# Vitis vinifera Polyphenol oxidase (PPO)

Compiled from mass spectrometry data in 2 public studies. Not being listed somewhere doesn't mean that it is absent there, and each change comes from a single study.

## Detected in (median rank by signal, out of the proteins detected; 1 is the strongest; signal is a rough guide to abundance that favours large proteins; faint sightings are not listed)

  leaf petiole (Vitis vinifera with Grapevine red blotch virus): no. 130 of 4000 (1 study)
  leaf petiole: no. 200 of 3900 (1 study)
  young leaf (Vitis vinifera with Grapevine red blotch virus): no. 210 of 2400 (1 study)
  berry skin: no. 170 of 1000 (1 study)
  berry skin (Vitis vinifera with Vitis berlandieri with Vitis riparia): no. 170 of 1000 (1 study)
  young leaf: no. 270 of 2400 (1 study)
  leaf (Vitis vinifera with Grapevine red blotch virus): no. 910 of 3000 (1 study)
  berry skin (Vitis vinifera with Vitis labrusca): no. 520 of 820 (1 study)
  leaf: no. 1100 of 2900 (1 study)